LOC100790443 (non-specific serine/threonine protein kinase) in Glycine max

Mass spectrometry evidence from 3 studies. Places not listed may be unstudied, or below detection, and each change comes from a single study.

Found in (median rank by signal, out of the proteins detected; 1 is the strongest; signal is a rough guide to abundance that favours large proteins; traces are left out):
  root — rank 2000 of 5500 (1 study)
  seed — rank 2000 of 3500 (1 study)
  leaf — rank 3100 of 7200 (1 study)